Protein content of cultured mouse suprachiasmatic nucleus slices (rows 1–250 of 1500)

The suprachiasmatic nucleus (SCN) of the hypothalamus is the master circadian clock of mammals, a network of neurons and astrocytes that keeps time even when isolated as a slice. Here SCN slices from Per2::Luc mouse pups, which report clock phase through a luciferase fused to the clock protein PER2, were kept in culture for over a week and harvested at five points across one free-running circadian cycle. Each value is a protein's share of the total signal in the unlabelled sample, measured against a heavy-isotope-labelled SCN slice reference added to each lysate; all time points are combined here.

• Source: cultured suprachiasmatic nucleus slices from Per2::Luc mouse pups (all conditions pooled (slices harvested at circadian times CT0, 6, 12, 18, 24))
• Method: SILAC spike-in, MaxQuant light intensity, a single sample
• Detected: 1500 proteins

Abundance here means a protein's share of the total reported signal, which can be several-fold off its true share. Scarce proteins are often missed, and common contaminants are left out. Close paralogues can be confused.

• Gfap, Glial fibrillary acidic protein	42000 ppm
• Vim, Vimentin	39000 ppm
• Actg1, Actin, cytoplasmic 2	33000 ppm
• Tuba1b, Tubulin alpha-1B chain	29000 ppm
• Ckb, Creatine kinase B-type	24000 ppm
• Tubb4b, Tubulin beta-4B chain	21000 ppm
• Gapdh, Glyceraldehyde-3-phosphate dehydrogenase	19000 ppm
• Atp1a2, Sodium/potassium-transporting ATPase subunit alpha-2	16000 ppm
• H4c1, Histone H4	15000 ppm
• Hspa8, Heat shock cognate 71 kDa protein	14000 ppm
• Hsp90ab1, Heat shock protein HSP 90-beta	12000 ppm
• Atp5f1b, ATP synthase F(1) complex catalytic subunit beta, mitochondrial	11000 ppm
• Dpysl2, Dihydropyrimidinase-related protein 2	11000 ppm
• Prdx6, Peroxiredoxin-6	11000 ppm
• Pkm, Pyruvate kinase PKM	9900 ppm
• Eno1, Alpha-enolase	9700 ppm
• Hist1h2bp/H2bc12/H2bc4/…, Histone H2B type 1-P	9600 ppm
• Gstm1, Glutathione S-transferase Mu 1	9300 ppm
• Aldoc, Fructose-bisphosphate aldolase C	9000 ppm
• Atp5f1a, ATP synthase F(1) complex subunit alpha, mitochondrial	8800 ppm
• Sptan1, Spectrin alpha chain, non-erythrocytic 1	8500 ppm
• Eef1a1, Elongation factor 1-alpha 1	8200 ppm
• Tubb2a, Tubulin beta-2A chain	8200 ppm
• Cltc, Clathrin heavy chain 1	7600 ppm
• H2az2/H2az1, Histone H2A.V	7500 ppm
• Glud1, Glutamate dehydrogenase 1, mitochondrial	7100 ppm
• Slc25a4, ADP/ATP translocase 1	7000 ppm
• Sptbn1, Spectrin beta chain, non-erythrocytic 1	7000 ppm
• Ppia, Peptidyl-prolyl cis-trans isomerase A	7000 ppm
• Dbi, Acyl-CoA-binding protein	6900 ppm
• Ywhae, 14-3-3 protein epsilon	6500 ppm
• Uba52/Rps27a/Ubb/…, Ubiquitin-ribosomal protein eL40 fusion protein	5000 ppm
• Aco2, Aconitate hydratase, mitochondrial	4900 ppm
• Vdac1, Non-selective voltage-gated ion channel VDAC1	4700 ppm
• Hsp90aa1, Heat shock protein HSP 90-alpha	4700 ppm
• Hspd1, 60 kDa heat shock protein, mitochondrial	4700 ppm
• Mdh2, Malate dehydrogenase, mitochondrial	4600 ppm
• Pgk1, Phosphoglycerate kinase 1	4600 ppm
• Uchl1, Ubiquitin carboxyl-terminal hydrolase isozyme L1	4400 ppm
• Ywhaz, 14-3-3 protein zeta/delta	4400 ppm
• H3c1, Histone H3.1	4300 ppm
• Vcp, Transitional endoplasmic reticulum ATPase	4200 ppm
• Prdx1, Peroxiredoxin-1	4100 ppm
• Gdi1, Rab GDP dissociation inhibitor alpha	4000 ppm
• Mdh1, Malate dehydrogenase, cytoplasmic	3900 ppm
• Cse1l, Exportin-2	3800 ppm
• Anxa5, Annexin A5	3800 ppm
• Aldoa, Fructose-bisphosphate aldolase A	3700 ppm
• Hspa5, Endoplasmic reticulum chaperone BiP	3600 ppm
• Gnao1, Guanine nucleotide-binding protein G(o) subunit alpha	3600 ppm
• H1-4, Histone H1.4	3500 ppm
• Pygb, Glycogen phosphorylase, brain form	3500 ppm
• Cfl1, Cofilin-1	3400 ppm
• Plec, Plectin	3300 ppm
• Atp1a3, Sodium/potassium-transporting ATPase subunit alpha-3	3300 ppm
• Scg2, Secretogranin-2	3300 ppm
• Hnrnpa2b1, Heterogeneous nuclear ribonucleoproteins A2/B1	3200 ppm
• Hadha, Trifunctional enzyme subunit alpha, mitochondrial	3100 ppm
• Actbl2, Beta-actin-like protein 2	3000 ppm
• Uba1, Ubiquitin-like modifier-activating enzyme 1	3000 ppm
• Tkt, Transketolase	2900 ppm
• Slc1a3, Excitatory amino acid transporter 1	2900 ppm
• Pebp1, Phosphatidylethanolamine-binding protein 1	2900 ppm
• Ldhb, L-lactate dehydrogenase B chain	2800 ppm
• Pdia3, Protein disulfide-isomerase A3	2700 ppm
• Hsp90b1, Endoplasmin	2700 ppm
• Eef2, Elongation factor 2	2700 ppm
• Gnb1, Guanine nucleotide-binding protein G(I)/G(S)/G(T) subunit beta-1	2600 ppm
• Dync1h1, Cytoplasmic dynein 1 heavy chain 1	2500 ppm
• Hnrnpk, Heterogeneous nuclear ribonucleoprotein K	2400 ppm
• Tpi1, Triosephosphate isomerase	2400 ppm
• Atp5po, ATP synthase peripheral stalk subunit OSCP, mitochondrial	2400 ppm
• Abat, 4-aminobutyrate aminotransferase, mitochondrial	2400 ppm
• Nme2, Nucleoside diphosphate kinase B	2300 ppm
• Hnrnpa3, Heterogeneous nuclear ribonucleoprotein A3	2200 ppm
• Pgam1, Phosphoglycerate mutase 1	2200 ppm
• Slc25a5, ADP/ATP translocase 2	2200 ppm
• Hnrnpu, Heterogeneous nuclear ribonucleoprotein U	2200 ppm
• Basp1, Brain acid soluble protein 1	2200 ppm
• Aldh1l1, Cytosolic 10-formyltetrahydrofolate dehydrogenase	2100 ppm
• Rnf213, E3 ubiquitin-protein ligase RNF213	2100 ppm
• Hspa9, Stress-70 protein, mitochondrial	2100 ppm
• Acsbg1, Long-chain-fatty-acid--CoA ligase ACSBG1	2000 ppm
• Ncam1, Neural cell adhesion molecule 1	2000 ppm
• Arf1/Arf3, ADP-ribosylation factor 1	2000 ppm
• Calm1, Calmodulin	2000 ppm
• Gnb2, Guanine nucleotide-binding protein G(I)/G(S)/G(T) subunit beta-2	1900 ppm
• Dhrs1, Dehydrogenase/reductase SDR family member 1	1900 ppm
• Got2, Aspartate aminotransferase, mitochondrial	1800 ppm
• Ppp2r1a, Serine/threonine-protein phosphatase 2A 65 kDa regulatory subunit A alpha isoform	1800 ppm
• Hspe1, 10 kDa heat shock protein, mitochondrial	1800 ppm
• Ndrg2, Protein NDRG2	1700 ppm
• Prdx2, Peroxiredoxin-2	1700 ppm
• Slc25a3, Solute carrier family 25 member 3	1700 ppm
• Atp6v1a, V-type proton ATPase catalytic subunit A	1700 ppm
• Atp1b1, Sodium/potassium-transporting ATPase subunit beta-1	1700 ppm
• Atp5pd, ATP synthase peripheral stalk subunit d, mitochondrial	1700 ppm
• Wdr1, WD repeat-containing protein 1	1600 ppm
• Stxbp1, Syntaxin-binding protein 1	1600 ppm
• Hk1, Hexokinase-1	1600 ppm
• Rida, 2-iminobutanoate/2-iminopropanoate deaminase	1600 ppm
• Atp6v1b2, V-type proton ATPase subunit B, brain isoform	1600 ppm
• Fabp7, Fatty acid-binding protein, brain	1600 ppm
• Cs, Citrate synthase, mitochondrial	1600 ppm
• Hspa4, Heat shock 70 kDa protein 4	1600 ppm
• Slc25a18, Mitochondrial glutamate carrier 2	1600 ppm
• Ywhag, 14-3-3 protein gamma	1600 ppm
• Ywhah, 14-3-3 protein eta	1600 ppm
• Msn, Moesin	1600 ppm
• Canx, Calnexin	1500 ppm
• Tuba1a/Tuba3a, Tubulin alpha-1A chain	1500 ppm
• Vdac2, Non-selective voltage-gated ion channel VDAC2	1500 ppm
• Sod1, Superoxide dismutase [Cu-Zn]	1500 ppm
• Cox4i1, Cytochrome c oxidase subunit 4 isoform 1, mitochondrial	1500 ppm
• Cct3, T-complex protein 1 subunit gamma	1500 ppm
• Glul, Glutamine synthetase	1500 ppm
• Gpi, Glucose-6-phosphate isomerase	1500 ppm
• Gpd2, Glycerol-3-phosphate dehydrogenase, mitochondrial	1400 ppm
• Cnp, 2',3'-cyclic-nucleotide 3'-phosphodiesterase	1400 ppm
• Fasn, Fatty acid synthase	1400 ppm
• Oat, Ornithine aminotransferase, mitochondrial	1400 ppm
• Hadhb, Trifunctional enzyme subunit beta, mitochondrial	1400 ppm
• Ywhab, 14-3-3 protein beta/alpha	1400 ppm
• Slc1a2, Excitatory amino acid transporter 2	1400 ppm
• Vat1, Synaptic vesicle membrane protein VAT-1 homolog	1400 ppm
• Immt, MICOS complex subunit Mic60	1400 ppm
• H2ac12/H2aj/H2ac15/…, Histone H2A type 1-H	1400 ppm
• Ahcyl1, S-adenosylhomocysteine hydrolase-like protein 1	1300 ppm
• Hnrnpa1, Heterogeneous nuclear ribonucleoprotein A1	1300 ppm
• Gdi2, Rab GDP dissociation inhibitor beta	1300 ppm
• Atp1a1, Sodium/potassium-transporting ATPase subunit alpha-1	1300 ppm
• Tubb5, Tubulin beta-5 chain	1300 ppm
• Nsf, Vesicle-fusing ATPase	1300 ppm
• Cct8, T-complex protein 1 subunit theta	1300 ppm
• Arhgdia, Rho GDP-dissociation inhibitor 1	1300 ppm
• P4hb, Protein disulfide-isomerase	1200 ppm
• Ncl, Nucleolin	1200 ppm
• Atp1b2, Sodium/potassium-transporting ATPase subunit beta-2	1200 ppm
• Septin7, Septin-7	1200 ppm
• Syn2, Synapsin-2	1200 ppm
• Cnn3, Calponin-3	1200 ppm
• Map1b, Microtubule-associated protein 1B	1200 ppm
• Gaa, Lysosomal alpha-glucosidase	1200 ppm
• Eif4a1, Eukaryotic initiation factor 4A-I	1200 ppm
• Atp5f1c, ATP synthase F(1) complex subunit gamma, mitochondrial	1200 ppm
• Hnrnph1, Heterogeneous nuclear ribonucleoprotein H	1200 ppm
• Map2, Microtubule-associated protein 2	1200 ppm
• Pfkm, ATP-dependent 6-phosphofructokinase, muscle type	1200 ppm
• Kpnb1, Importin subunit beta-1	1200 ppm
• Prdx5, Peroxiredoxin-5, mitochondrial	1100 ppm
• Aldh5a1, Succinate-semialdehyde dehydrogenase, mitochondrial	1100 ppm
• Bdh1, D-beta-hydroxybutyrate dehydrogenase, mitochondrial	1100 ppm
• Eno2, Gamma-enolase	1100 ppm
• Ank2, Ankyrin-2	1100 ppm
• Pc, Pyruvate carboxylase, mitochondrial	1100 ppm
• Sdha, Succinate dehydrogenase [ubiquinone] flavoprotein subunit, mitochondrial	1100 ppm
• Aldh2, Aldehyde dehydrogenase, mitochondrial	1100 ppm
• Rps2, Small ribosomal subunit protein uS5	1100 ppm
• Ctsd, Cathepsin D	1100 ppm
• Ldha, L-lactate dehydrogenase A chain	1100 ppm
• Cand1, Cullin-associated NEDD8-dissociated protein 1	1100 ppm
• Camk2b, Calcium/calmodulin-dependent protein kinase type II subunit beta	1100 ppm
• Dld, Dihydrolipoyl dehydrogenase, mitochondrial	1100 ppm
• Cct6a, T-complex protein 1 subunit zeta	1100 ppm
• Ywhaq, 14-3-3 protein theta	1000 ppm
• Vat1l, Synaptic vesicle membrane protein VAT-1 homolog-like	1000 ppm
• Npepps, Puromycin-sensitive aminopeptidase	1000 ppm
• Cct2, T-complex protein 1 subunit beta	1000 ppm
• Rtn4, Reticulon-4	1000 ppm
• Calr, Calreticulin	1000 ppm
• Rps3, Small ribosomal subunit protein uS3	1000 ppm
• Mapk1, Mitogen-activated protein kinase 1	1000 ppm
• Idh3a, Isocitrate dehydrogenase [NAD] subunit alpha, mitochondrial	1000 ppm
• Slc4a4, Electrogenic sodium bicarbonate cotransporter 1	990 ppm
• Ap2b1, AP-2 complex subunit beta	970 ppm
• Rab7a, Ras-related protein Rab-7a	970 ppm
• Eef1g, Elongation factor 1-gamma	960 ppm
• Acat1, Acetyl-CoA acetyltransferase, mitochondrial	960 ppm
• Uqcrc1, Cytochrome b-c1 complex subunit 1, mitochondrial	950 ppm
• Actn4, Alpha-actinin-4	950 ppm
• Gja1, Gap junction alpha-1 protein	940 ppm
• Sfxn5, Sideroflexin-5	940 ppm
• Anxa6, Annexin A6	940 ppm
• Slc6a11, Sodium- and chloride-dependent GABA transporter 3	930 ppm
• Ap2a1, AP-2 complex subunit alpha-1	930 ppm
• Matr3, Matrin-3	920 ppm
• Flna, Filamin-A	920 ppm
• Cotl1, Coactosin-like protein	900 ppm
• Rps8, Small ribosomal subunit protein eS8	890 ppm
• Syn1, Synapsin-1	880 ppm
• Idh2, Isocitrate dehydrogenase [NADP], mitochondrial	880 ppm
• Rpsa, Small ribosomal subunit protein uS2	880 ppm
• Cct7, T-complex protein 1 subunit eta	880 ppm
• Acadl, Long-chain specific acyl-CoA dehydrogenase, mitochondrial	880 ppm
• Uqcrc2, Cytochrome b-c1 complex subunit 2, mitochondrial	870 ppm
• Stip1, Stress-induced-phosphoprotein 1	860 ppm
• Rpl7, Large ribosomal subunit protein uL30	850 ppm
• Rack1, Small ribosomal subunit protein RACK1	840 ppm
• Sod2, Superoxide dismutase [Mn], mitochondrial	840 ppm
• Rpl7a, Large ribosomal subunit protein eL8	840 ppm
• Pgrmc1, Membrane-associated progesterone receptor component 1	830 ppm
• Septin11, Septin-11	830 ppm
• Cct5, T-complex protein 1 subunit epsilon	830 ppm
• Rpl4, Large ribosomal subunit protein uL4	830 ppm
• Crmp1, Dihydropyrimidinase-related protein 1	820 ppm
• Map6, Microtubule-associated protein 6	820 ppm
• Ctsb, Cathepsin B	810 ppm
• Rab6a, Ras-related protein Rab-6A	810 ppm
• Aldh6a1, Methylmalonate-semialdehyde/malonate-semialdehyde dehydrogenase [acylating], mitochondrial	800 ppm
• Asrgl1, Isoaspartyl peptidase/L-asparaginase	800 ppm
• Vdac3, Non-selective voltage-gated ion channel VDAC3	800 ppm
• Fbxo2, F-box only protein 2	800 ppm
• Vamp2, Vesicle-associated membrane protein 2	800 ppm
• Atp5pb, ATP synthase peripheral stalk subunit b, mitochondrial	800 ppm
• Fabp5, Fatty acid-binding protein 5	790 ppm
• Gnai2, Guanine nucleotide-binding protein G(i) subunit alpha-2	790 ppm
• Cct4, T-complex protein 1 subunit delta	790 ppm
• Atp6v0a1, V-type proton ATPase 116 kDa subunit a 1	780 ppm
• Synj1, Synaptojanin-1	770 ppm
• Pdhb, Pyruvate dehydrogenase E1 component subunit beta, mitochondrial	770 ppm
• Scrn1, Secernin-1	770 ppm
• Atp6v1e1, V-type proton ATPase subunit E 1	770 ppm
• Mif, Macrophage migration inhibitory factor	760 ppm
• Hnrnpd, Heterogeneous nuclear ribonucleoprotein D0	760 ppm
• Dnm1l, Dynamin-1-like protein	760 ppm
• Prdx4, Peroxiredoxin-4	750 ppm
• Rps20, Small ribosomal subunit protein uS10	750 ppm
• Got1, Aspartate aminotransferase, cytoplasmic	740 ppm
• Slc25a12, Electrogenic aspartate/glutamate antiporter SLC25A12, mitochondrial	740 ppm
• Tcp1, T-complex protein 1 subunit alpha	740 ppm
• Sfpq, Splicing factor, proline- and glutamine-rich	740 ppm
• Cyb5r3, NADH-cytochrome b5 reductase 3	740 ppm
• Gstp1/Gstp2, Glutathione S-transferase P 1	740 ppm
• Cpe, Carboxypeptidase E	740 ppm
• Hint1, Adenosine 5'-monophosphoramidase HINT1	730 ppm
• Pgm1, Phosphoglucomutase-1	730 ppm
• Pfn2, Profilin-2	710 ppm
• Pfn1, Profilin-1	710 ppm
• Macroh2a1, Core histone macro-H2A.1	710 ppm
• Dars1, Aspartate--tRNA ligase, cytoplasmic	710 ppm
• Etfa, Electron transfer flavoprotein subunit alpha, mitochondrial	710 ppm
• Mbp, Myelin basic protein	690 ppm
• Ppp1cb, Serine/threonine-protein phosphatase PP1-beta catalytic subunit	690 ppm
• Hnrnpa0, Heterogeneous nuclear ribonucleoprotein A0	690 ppm
• Rpl12, Large ribosomal subunit protein uL11	690 ppm
• Lmnb1, Lamin-B1	690 ppm
• Hsph1, Heat shock protein 105 kDa	680 ppm
• Capzb, F-actin-capping protein subunit beta	680 ppm
• Ddx1, ATP-dependent RNA helicase DDX1	680 ppm
• Atp2a2, Sarcoplasmic/endoplasmic reticulum calcium ATPase 2	680 ppm

The astrocyte intermediate filament GFAP and vimentin rank at the very top, ahead of actin and tubulin. Other glial proteins such as ATPase alpha-2 (Atp1a2) and aldolase C are also prominent, alongside neuronal proteins like Dpysl2, Uchl1 and Gnao1. The values are shares of total signal, not absolute amounts. The high rank of astrocytic proteins suggests these slices are rich in astrocytes, so the composition may differ from freshly dissected SCN.